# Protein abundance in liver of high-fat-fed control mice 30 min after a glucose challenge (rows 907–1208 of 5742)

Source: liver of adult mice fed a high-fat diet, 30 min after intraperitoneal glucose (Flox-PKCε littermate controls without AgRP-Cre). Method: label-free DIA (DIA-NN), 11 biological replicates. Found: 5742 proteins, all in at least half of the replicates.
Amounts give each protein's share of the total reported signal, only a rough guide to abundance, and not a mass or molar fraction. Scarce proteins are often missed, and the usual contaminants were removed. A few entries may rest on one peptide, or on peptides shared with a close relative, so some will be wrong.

| gene | protein | amount (%) | detected in |
| --- | --- | --- | --- |
| Pycr3 | Pyrroline-5-carboxylate reductase 3 | 0.015 | 11/11 |
| Pdcd6ip | Programmed cell death 6-interacting protein | 0.015 | 11/11 |
| Pabpc1 | Polyadenylate-binding protein 1 | 0.015 | 11/11 |
| Ceacam1 | Cell adhesion molecule CEACAM1 | 0.015 | 11/11 |
| Rab18 | Ras-related protein Rab-18 | 0.015 | 11/11 |
| Mrpl12 | Large ribosomal subunit protein bL12m | 0.015 | 11/11 |
| Eif5 | Eukaryotic translation initiation factor 5 | 0.015 | 11/11 |
| Mlec | Malectin | 0.015 | 11/11 |
| Gstm3 | Glutathione S-transferase Mu 3 | 0.014 | 11/11 |
| Acad9 | Complex I assembly factor ACAD9, mitochondrial | 0.014 | 11/11 |
| Capzb | F-actin-capping protein subunit beta | 0.014 | 11/11 |
| Elob | Elongin-B | 0.014 | 11/11 |
| Kyat1 | Kynurenine--oxoglutarate transaminase 1 | 0.014 | 11/11 |
| Rab14 | Ras-related protein Rab-14 | 0.014 | 11/11 |
| Erp29 | Endoplasmic reticulum resident protein 29 | 0.014 | 11/11 |
| Nsfl1c | NSFL1 cofactor p47 | 0.014 | 11/11 |
| Cltb | Clathrin light chain B | 0.014 | 11/11 |
| Pafah1b2 | Platelet-activating factor acetylhydrolase IB subunit alpha2 | 0.014 | 11/11 |
| Ociad2 | OCIA domain-containing protein 2 | 0.014 | 11/11 |
| Rab15 | Ras-related protein Rab-15 | 0.014 | 6/11 |
| Tomm20 | Mitochondrial import receptor subunit TOM20 homolog | 0.014 | 11/11 |
| Stbd1 | Starch-binding domain-containing protein 1 | 0.014 | 11/11 |
| Fbl | rRNA 2'-O-methyltransferase fibrillarin | 0.014 | 11/11 |
| Ap2m1 | AP-2 complex subunit mu | 0.014 | 11/11 |
| Rac1 | Ras-related C3 botulinum toxin substrate 1 | 0.014 | 11/11 |
| Mia2 | Melanoma inhibitory activity protein 2 | 0.014 | 11/11 |
| Tmem256 | Transmembrane protein 256 | 0.014 | 11/11 |
| Acin1 | Apoptotic chromatin condensation inducer in the nucleus | 0.014 | 11/11 |
| Trim35 | E3 ubiquitin-protein ligase TRIM35 | 0.014 | 10/11 |
| N4bp2l2 | NEDD4-binding protein 2-like 2 | 0.014 | 11/11 |
| Tln1 | Talin-1 | 0.014 | 11/11 |
| Eif6 | Eukaryotic translation initiation factor 6 | 0.014 | 11/11 |
| Ahsa1 | Activator of 90 kDa heat shock protein ATPase homolog 1 | 0.014 | 11/11 |
| Glrx3 | Glutaredoxin-3 | 0.014 | 11/11 |
| Fam136a | Protein FAM136A | 0.014 | 11/11 |
| Nadk2 | NAD kinase 2, mitochondrial | 0.014 | 11/11 |
| Amt | Aminomethyltransferase, mitochondrial | 0.014 | 11/11 |
| Aqp1 | Aquaporin-1 | 0.014 | 11/11 |
| Ociad1 | OCIA domain-containing protein 1 | 0.014 | 11/11 |
| Cisd2 | CDGSH iron-sulfur domain-containing protein 2 | 0.014 | 11/11 |
| Eif3c | Eukaryotic translation initiation factor 3 subunit C | 0.014 | 11/11 |
| Sf3b1 | Splicing factor 3B subunit 1 | 0.014 | 11/11 |
| Has1 | Hyaluronan synthase 1 | 0.014 | 6/11 |
| Abcb11 | Bile salt export pump | 0.014 | 11/11 |
| Lta4h | Leukotriene A-4 hydrolase | 0.014 | 11/11 |
| Ctsd | Cathepsin D | 0.014 | 11/11 |
| Fggy | FGGY carbohydrate kinase domain-containing protein | 0.014 | 11/11 |
| Pgp | Glycerol-3-phosphate phosphatase | 0.014 | 11/11 |
| Pafah1b1 | Platelet-activating factor acetylhydrolase IB subunit beta | 0.014 | 11/11 |
| Psmc5 | 26S proteasome regulatory subunit 8 | 0.014 | 11/11 |
| Copb1 | Coatomer subunit beta | 0.014 | 11/11 |
| Stoml2 | Stomatin-like protein 2, mitochondrial | 0.014 | 11/11 |
| Apob | Apolipoprotein B-100 | 0.014 | 11/11 |
| Rtn3 | Reticulon-3 | 0.013 | 11/11 |
| Lonp2 | Lon protease homolog 2, peroxisomal | 0.013 | 11/11 |
| Ahsg | Alpha-2-HS-glycoprotein | 0.013 | 11/11 |
| Derl1 | Derlin-1 | 0.013 | 11/11 |
| Carhsp1 | Calcium-regulated heat stable protein 1 | 0.013 | 11/11 |
| Cald1 |  | 0.013 | 11/11 |
| Mrps14 | Small ribosomal subunit protein uS14m | 0.013 | 11/11 |
| Psmd2 | 26S proteasome non-ATPase regulatory subunit 2 | 0.013 | 11/11 |
| Timm9 | Mitochondrial import inner membrane translocase subunit Tim9 | 0.013 | 11/11 |
| B2m | Beta-2-microglobulin | 0.013 | 11/11 |
| Urod | Uroporphyrinogen decarboxylase | 0.013 | 11/11 |
| Pdlim1 | PDZ and LIM domain protein 1 | 0.013 | 11/11 |
| Tfg |  | 0.013 | 11/11 |
| Ddc | Aromatic-L-amino-acid decarboxylase | 0.013 | 11/11 |
| Pex11a | Peroxisomal membrane protein 11A | 0.013 | 11/11 |
| Pgrmc2 | Membrane-associated progesterone receptor component 2 | 0.013 | 11/11 |
| Fkbp3 | Peptidyl-prolyl cis-trans isomerase FKBP3 | 0.013 | 11/11 |
| Ddi2 | Protein DDI1 homolog 2 | 0.013 | 11/11 |
| Acot7 | Cytosolic acyl coenzyme A thioester hydrolase | 0.013 | 11/11 |
| Flna | Filamin-A | 0.013 | 11/11 |
| Farsa | Phenylalanine--tRNA ligase alpha subunit | 0.013 | 11/11 |
| Hp | Haptoglobin | 0.013 | 11/11 |
| Acat2 | Acetyl-CoA acetyltransferase, cytosolic | 0.013 | 11/11 |
| Dnaja1 | DnaJ homolog subfamily A member 1 | 0.013 | 11/11 |
| Arpc2 | Actin-related protein 2/3 complex subunit 2 | 0.013 | 11/11 |
| Rab11b | Ras-related protein Rab-11B | 0.013 | 11/11 |
| Hebp1 | Heme-binding protein 1 | 0.013 | 11/11 |
| Ppa2 | Inorganic pyrophosphatase 2, mitochondrial | 0.013 | 11/11 |
| Dnajc3 | DnaJ homolog subfamily C member 3 | 0.013 | 11/11 |
| Abcc2 | ATP-binding cassette sub-family C member 2 | 0.013 | 11/11 |
| Dpp3 | Dipeptidyl peptidase 3 | 0.013 | 11/11 |
| Mettl7a1 |  | 0.013 | 11/11 |
| Ddx39b | Spliceosome RNA helicase Ddx39b | 0.013 | 11/11 |
| Slc4a1 | Band 3 anion transport protein | 0.013 | 11/11 |
| Hsd17b11 | Estradiol 17-beta-dehydrogenase 11 | 0.013 | 11/11 |
| Hsd3b3 | 3 beta-hydroxysteroid dehydrogenase/Delta 5-->4-isomerase type 3 | 0.013 | 11/11 |
| Nnt | NAD(P) transhydrogenase, mitochondrial | 0.013 | 10/11 |
| Clpx | ATP-dependent clpX-like chaperone, mitochondrial | 0.013 | 11/11 |
| Hnmt | Histamine N-methyltransferase | 0.013 | 11/11 |
| Gjb1 | Gap junction beta-1 protein | 0.013 | 11/11 |
| Clint1 | Clathrin interactor 1 | 0.013 | 11/11 |
| Khsrp | Far upstream element-binding protein 2 | 0.013 | 11/11 |
| Psmb3 | Proteasome subunit beta type-3 | 0.013 | 11/11 |
| Arpc3 | Actin-related protein 2/3 complex subunit 3 | 0.013 | 11/11 |
| Cope | Coatomer subunit epsilon | 0.013 | 11/11 |
| Syncrip | Heterogeneous nuclear ribonucleoprotein Q | 0.013 | 11/11 |
| Tmem19 | Transmembrane protein 19 | 0.013 | 11/11 |
| Mtx1 | Metaxin-1 | 0.013 | 11/11 |
| Mpdu1 | Mannose-P-dolichol utilization defect 1 protein | 0.013 | 11/11 |
| Aox2 | Aldehyde oxidase 2 | 0.013 | 11/11 |
| Phpt1 | 14 kDa phosphohistidine phosphatase | 0.013 | 11/11 |
| Psmb5 | Proteasome subunit beta type-5 | 0.013 | 11/11 |
| Rab5c | Ras-related protein Rab-5C | 0.013 | 11/11 |
| Tmem135 | Transmembrane protein 135 | 0.013 | 11/11 |
| Gfer | FAD-linked sulfhydryl oxidase ALR | 0.013 | 11/11 |
| Timm8b | Mitochondrial import inner membrane translocase subunit Tim8 B | 0.013 | 11/11 |
| Pals2 | Protein PALS2 | 0.013 | 11/11 |
| Selenbp2 | Selenium-binding protein 2 | 0.013 | 11/11 |
| Iigp1 | Interferon-inducible GTPase 1 | 0.013 | 11/11 |
| Btf3 | Transcription factor BTF3 | 0.013 | 11/11 |
| Kng1 | Kininogen-1 | 0.013 | 11/11 |
| Hnrnpm | Heterogeneous nuclear ribonucleoprotein M | 0.013 | 11/11 |
| Grn | Progranulin | 0.013 | 11/11 |
| Gda | Guanine deaminase | 0.013 | 11/11 |
| Nt5c | 5'(3')-deoxyribonucleotidase, cytosolic type | 0.013 | 11/11 |
| Preb | Guanine nucleotide-exchange factor SEC12 | 0.013 | 11/11 |
| Ndufb9 | NADH dehydrogenase [ubiquinone] 1 beta subcomplex subunit 9 | 0.013 | 11/11 |
| Sfpq | Splicing factor, proline- and glutamine-rich | 0.013 | 11/11 |
| Pmm2 | Phosphomannomutase 2 | 0.013 | 11/11 |
| Nono | Non-POU domain-containing octamer-binding protein | 0.013 | 11/11 |
| Clpp | ATP-dependent Clp protease proteolytic subunit, mitochondrial | 0.012 | 11/11 |
| Vkorc1 | Vitamin K epoxide reductase complex subunit 1 | 0.012 | 11/11 |
| Sfxn5 | Sideroflexin-5 | 0.012 | 11/11 |
| Cers2 | Ceramide synthase 2 | 0.012 | 11/11 |
| Gcat | 2-amino-3-ketobutyrate coenzyme A ligase, mitochondrial | 0.012 | 11/11 |
| Cstb | Cystatin-B | 0.012 | 11/11 |
| Cyp2a5 | Cytochrome P450 2A5 | 0.012 | 11/11 |
| Ywhah | 14-3-3 protein eta | 0.012 | 11/11 |
| Etnppl | Ethanolamine-phosphate phospho-lyase | 0.012 | 11/11 |
| Mgll | Monoglyceride lipase | 0.012 | 11/11 |
| Farsb | Phenylalanine--tRNA ligase beta subunit | 0.012 | 11/11 |
| Arf6 | ADP-ribosylation factor 6 | 0.012 | 11/11 |
| Tardbp | TAR DNA-binding protein 43 | 0.012 | 11/11 |
| Psmd12 | 26S proteasome non-ATPase regulatory subunit 12 | 0.012 | 11/11 |
| A1cf | APOBEC1 complementation factor | 0.012 | 11/11 |
| Dnajb11 | DnaJ homolog subfamily B member 11 | 0.012 | 11/11 |
| Caprin1 | Caprin-1 | 0.012 | 11/11 |
| Tnks1bp1 | 182 kDa tankyrase-1-binding protein | 0.012 | 11/11 |
| Acsm3 | Acyl-coenzyme A synthetase ACSM3, mitochondrial | 0.012 | 11/11 |
| Nudt19 | Acyl-coenzyme A diphosphatase NUDT19 | 0.012 | 11/11 |
| Bpnt1 | 3'(2'),5'-bisphosphate nucleotidase 1 | 0.012 | 11/11 |
| Fbll1 | RNA 2'-O-methyltransferase FBLL1 | 0.012 | 7/11 |
| Ido2 | Indoleamine 2,3-dioxygenase 2 | 0.012 | 11/11 |
| Ctsc | Dipeptidyl peptidase 1 | 0.012 | 11/11 |
| Gaa | Lysosomal alpha-glucosidase | 0.012 | 11/11 |
| Paics | Bifunctional phosphoribosylaminoimidazole carboxylase/phosphoribosylaminoimidazole succinocarboxamide synthetase | 0.012 | 11/11 |
| Gnpnat1 | Glucosamine 6-phosphate N-acetyltransferase | 0.012 | 11/11 |
| Acadsb | Short/branched chain specific acyl-CoA dehydrogenase, mitochondrial | 0.012 | 11/11 |
| Sptan1 | Spectrin alpha chain, non-erythrocytic 1 | 0.012 | 11/11 |
| Hspg2 | Basement membrane-specific heparan sulfate proteoglycan core protein | 0.012 | 11/11 |
| Lactb | Serine beta-lactamase-like protein LACTB, mitochondrial | 0.012 | 11/11 |
| Naxd | ATP-dependent (S)-NAD(P)H-hydrate dehydratase | 0.012 | 11/11 |
| Ndufaf1 | Complex I intermediate-associated protein 30, mitochondrial | 0.012 | 11/11 |
| Ddx5 | Probable ATP-dependent RNA helicase DDX5 | 0.012 | 11/11 |
| Hsd17b2 | Estradiol 17-beta-dehydrogenase 2 | 0.012 | 11/11 |
| Apoo | MICOS complex subunit Mic26 | 0.012 | 11/11 |
| Gtf3c4 | General transcription factor 3C polypeptide 4 | 0.012 | 11/11 |
| Auh | Methylglutaconyl-CoA hydratase, mitochondrial | 0.012 | 11/11 |
| Nsdhl | Sterol-4-alpha-carboxylate 3-dehydrogenase, decarboxylating | 0.012 | 11/11 |
| Tagln2 | Transgelin-2 | 0.012 | 11/11 |
| Tuba8 | Tubulin alpha-8 chain | 0.012 | 11/11 |
| 1600014C10Rik |  | 0.012 | 11/11 |
| Cyp2j5 | Cytochrome P450 2J5 | 0.012 | 11/11 |
| Tpp1 | Tripeptidyl-peptidase 1 | 0.012 | 11/11 |
| Lpp | Lipoma-preferred partner homolog | 0.012 | 11/11 |
| F2 | Prothrombin | 0.012 | 11/11 |
| Srsf7 | Serine/arginine-rich splicing factor 7 | 0.012 | 11/11 |
| Mal2 | Protein MAL2 | 0.012 | 11/11 |
| Ctsa | Lysosomal protective protein | 0.012 | 11/11 |
| Banf1 | Barrier-to-autointegration factor | 0.012 | 11/11 |
| Npc2 | NPC intracellular cholesterol transporter 2 | 0.012 | 11/11 |
| Gstm7 | Glutathione S-transferase Mu 7 | 0.012 | 11/11 |
| Cyp3a44 |  | 0.012 | 9/11 |
| Eppk1 | Epiplakin | 0.012 | 11/11 |
| Pdxk | Pyridoxal kinase | 0.012 | 11/11 |
| Rnpep | Aminopeptidase B | 0.012 | 11/11 |
| Mtx2 | Metaxin-2 | 0.012 | 11/11 |
| Psmd8 | 26S proteasome non-ATPase regulatory subunit 8 | 0.012 | 11/11 |
| Slc35a3 | UDP-N-acetylglucosamine transporter | 0.012 | 11/11 |
| S100a13 | Protein S100-A13 | 0.012 | 11/11 |
| Txndc12 | Thioredoxin domain-containing protein 12 | 0.012 | 11/11 |
| Copz1 | Coatomer subunit zeta-1 | 0.012 | 11/11 |
| Ttc39c | Tetratricopeptide repeat protein 39C | 0.012 | 11/11 |
| Plg | Plasminogen | 0.012 | 11/11 |
| Gars1 | Glycine--tRNA ligase | 0.012 | 11/11 |
| Timm10 | Mitochondrial import inner membrane translocase subunit Tim10 | 0.012 | 11/11 |
| Pts | 6-pyruvoyl tetrahydrobiopterin synthase | 0.012 | 11/11 |
| Taco1 | Translational activator of cytochrome c oxidase 1 | 0.011 | 11/11 |
| Apool | MICOS complex subunit Mic27 | 0.011 | 11/11 |
| Calu | Calumenin | 0.011 | 11/11 |
| Rbbp9 | Serine hydrolase RBBP9 | 0.011 | 11/11 |
| Fis1 | Mitochondrial fission 1 protein | 0.011 | 11/11 |
| Lamp1 | Lysosome-associated membrane glycoprotein 1 | 0.011 | 11/11 |
| Fmr1 | Fragile X messenger ribonucleoprotein 1 | 0.011 | 11/11 |
| Aldoa | Fructose-bisphosphate aldolase A | 0.011 | 11/11 |
| Oxsm | 3-oxoacyl-[acyl-carrier-protein] synthase, mitochondrial | 0.011 | 11/11 |
| Akr1c12 |  | 0.011 | 11/11 |
| Apeh | Acylamino-acid-releasing enzyme | 0.011 | 11/11 |
| Dnaja2 | DnaJ homolog subfamily A member 2 | 0.011 | 11/11 |
| Atad3 |  | 0.011 | 11/11 |
| Eif3f | Eukaryotic translation initiation factor 3 subunit F | 0.011 | 11/11 |
| Sec13 | Protein SEC13 homolog | 0.011 | 11/11 |
| Acot12 | Acetyl-coenzyme A thioesterase | 0.011 | 11/11 |
| Aldh16a1 | Aldehyde dehydrogenase family 16 member A1 | 0.011 | 11/11 |
| Eif3k | Eukaryotic translation initiation factor 3 subunit K | 0.011 | 11/11 |
| Hrg | Histidine-rich glycoprotein | 0.011 | 11/11 |
| Cluh | Clustered mitochondria protein homolog | 0.011 | 11/11 |
| Ces2g |  | 0.011 | 11/11 |
| Nipsnap3b | Protein NipSnap homolog 3B | 0.011 | 11/11 |
| G3bp1 | Ras GTPase-activating protein-binding protein 1 | 0.011 | 11/11 |
| Pdzk1 | Na(+)/H(+) exchange regulatory cofactor NHE-RF3 | 0.011 | 11/11 |
| Fkbp4 | Peptidyl-prolyl cis-trans isomerase FKBP4 | 0.011 | 11/11 |
| Vwa5a | von Willebrand factor A domain-containing protein 5A | 0.011 | 11/11 |
| Nucks1 | Nuclear ubiquitous casein and cyclin-dependent kinase substrate 1 | 0.011 | 11/11 |
| Snu13 | NHP2-like protein 1 | 0.011 | 11/11 |
| Tmem109 | Voltage-gated monoatomic cation channel TMEM109 | 0.011 | 11/11 |
| Chchd2 | Coiled-coil-helix-coiled-coil-helix domain-containing protein 2 | 0.011 | 11/11 |
| Ap2b1 | AP-2 complex subunit beta | 0.011 | 11/11 |
| Ccdc47 | PAT complex subunit CCDC47 | 0.011 | 11/11 |
| Rmdn2 | Regulator of microtubule dynamics protein 2 | 0.011 | 11/11 |
| Rpl29 | Large ribosomal subunit protein eL29 | 0.011 | 11/11 |
| Mri1 | Methylthioribose-1-phosphate isomerase | 0.011 | 11/11 |
| Snx3 | Sorting nexin-3 | 0.011 | 11/11 |
| Ap1b1 | AP-1 complex subunit beta-1 | 0.011 | 11/11 |
| Uso1 | General vesicular transport factor p115 | 0.011 | 11/11 |
| Ces1e | Carboxylesterase 1E | 0.011 | 11/11 |
| Scarb2 | Lysosome membrane protein 2 | 0.011 | 11/11 |
| Ldah | Lipid droplet-associated hydrolase | 0.011 | 11/11 |
| H2-K1 |  | 0.011 | 11/11 |
| Idh3g | Isocitrate dehydrogenase [NAD] subunit gamma 1, mitochondrial | 0.011 | 11/11 |
| Atp6v0d1 | V-type proton ATPase subunit d 1 | 0.011 | 11/11 |
| Bola1 | BolA-like protein 1 | 0.011 | 11/11 |
| Cnbp | CCHC-type zinc finger nucleic acid binding protein | 0.011 | 11/11 |
| Vps29 | Vacuolar protein sorting-associated protein 29 | 0.011 | 11/11 |
| Entpd5 | Ectonucleoside triphosphate diphosphohydrolase 5 | 0.011 | 11/11 |
| Dnajc11 | DnaJ homolog subfamily C member 11 | 0.011 | 11/11 |
| Tdo2 | Tryptophan 2,3-dioxygenase | 0.011 | 11/11 |
| Snrpd3 | Small nuclear ribonucleoprotein Sm D3 | 0.011 | 11/11 |
| Sec11a | Signal peptidase complex catalytic subunit SEC11A | 0.011 | 11/11 |
| Tmed9 | Transmembrane emp24 domain-containing protein 9 | 0.011 | 11/11 |
| Cnn3 | Calponin-3 | 0.011 | 11/11 |
| Faah | Fatty-acid amide hydrolase 1 | 0.011 | 11/11 |
| Sec22b | Vesicle-trafficking protein SEC22b | 0.011 | 11/11 |
| Rps27 | Small ribosomal subunit protein eS27 | 0.011 | 11/11 |
| Eif4e2 | Eukaryotic translation initiation factor 4E type 2 | 0.011 | 11/11 |
| Soat2 | Sterol O-acyltransferase 2 | 0.01 | 11/11 |
| Hdhd3 | Haloacid dehalogenase-like hydrolase domain-containing protein 3 | 0.01 | 11/11 |
| Ccs | Copper chaperone for superoxide dismutase | 0.01 | 11/11 |
| Srm | Spermidine synthase | 0.01 | 11/11 |
| Itgb1 | Integrin beta-1 | 0.01 | 11/11 |
| Rpe | Ribulose-phosphate 3-epimerase | 0.01 | 11/11 |
| Eif4a2 | Eukaryotic initiation factor 4A-II | 0.01 | 11/11 |
| As3mt | Arsenite methyltransferase | 0.01 | 11/11 |
| Asah1 | Acid ceramidase | 0.01 | 11/11 |
| Tpm4 | Tropomyosin alpha-4 chain | 0.01 | 11/11 |
| Thnsl2 | Threonine synthase-like 2 | 0.01 | 11/11 |
| Ewsr1 | RNA-binding protein EWS | 0.01 | 11/11 |
| Rasgrf1 | Ras-specific guanine nucleotide-releasing factor 1 | 0.01 | 6/11 |
| Psmd6 | 26S proteasome non-ATPase regulatory subunit 6 | 0.01 | 11/11 |
| Psmd14 | 26S proteasome non-ATPase regulatory subunit 14 | 0.01 | 11/11 |
| Mecr | Enoyl-[acyl-carrier-protein] reductase, mitochondrial | 0.01 | 11/11 |
| Nptn | Neuroplastin | 0.01 | 10/11 |
| Otub1 | Ubiquitin thioesterase OTUB1 | 0.01 | 11/11 |
| Hnrnpa1 | Heterogeneous nuclear ribonucleoprotein A1 | 0.01 | 11/11 |
| Hdhd2 | Haloacid dehalogenase-like hydrolase domain-containing protein 2 | 0.01 | 11/11 |
| Ccndbp1 | Cyclin-D1-binding protein 1 | 0.01 | 11/11 |
| Plec | Plectin | 0.01 | 11/11 |
| Sptbn1 | Spectrin beta chain, non-erythrocytic 1 | 0.01 | 11/11 |
| Itpa | Inosine triphosphate pyrophosphatase | 0.01 | 11/11 |
| Acacb | Acetyl-CoA carboxylase 2 | 0.01 | 11/11 |
| Ube2m | NEDD8-conjugating enzyme Ubc12 | 0.01 | 11/11 |
| Fkbp8 | Peptidyl-prolyl cis-trans isomerase FKBP8 | 0.01 | 11/11 |
| Sri | Sorcin | 0.01 | 11/11 |
| Impa1 | Inositol monophosphatase 1 | 0.01 | 11/11 |
| Timm8a1 | Mitochondrial import inner membrane translocase subunit Tim8 A | 0.01 | 11/11 |
| Prodh2 | Hydroxyproline dehydrogenase | 0.01 | 11/11 |
| Gspt1 | Eukaryotic peptide chain release factor GTP-binding subunit ERF3A | 0.01 | 11/11 |
| Acy1 | Aminoacylase-1 | 0.01 | 11/11 |
| Dhcr7 | 7-dehydrocholesterol reductase | 0.01 | 11/11 |
| Gphn | Gephyrin | 0.01 | 11/11 |
| Txn2 | Thioredoxin, mitochondrial | 0.01 | 11/11 |
| Rab2a | Ras-related protein Rab-2A | 0.01 | 11/11 |
| Msn | Moesin | 0.01 | 11/11 |
| Clu | Clusterin | 0.01 | 11/11 |
| Gng12 | Guanine nucleotide-binding protein G(I)/G(S)/G(O) subunit gamma-12 | 0.01 | 11/11 |
| Ddx1 | ATP-dependent RNA helicase DDX1 | 0.01 | 11/11 |
| Ppm1b | Protein phosphatase 1B | 0.01 | 11/11 |
| Gale | UDP-glucose 4-epimerase | 0.0099 | 11/11 |
| Anpep | Aminopeptidase N | 0.0099 | 11/11 |
| Snx2 | Sorting nexin-2 | 0.0099 | 11/11 |
| L2hgdh | L-2-hydroxyglutarate dehydrogenase, mitochondrial | 0.0099 | 11/11 |
| Enpep | Glutamyl aminopeptidase | 0.0099 | 11/11 |
| Mbl2 | Mannose-binding protein C | 0.0099 | 11/11 |
| Cdv3 | Protein CDV3 | 0.0099 | 11/11 |
| Dnph1 | 5-hydroxymethyl-dUMP N-hydrolase | 0.0099 | 10/11 |
| Arf5 | ADP-ribosylation factor 5 | 0.0099 | 11/11 |
| Gpi | Glucose-6-phosphate isomerase | 0.0098 | 11/11 |
| Dynlrb1 | Dynein light chain roadblock-type 1 | 0.0098 | 11/11 |
| Septin2 | Septin-2 | 0.0098 | 11/11 |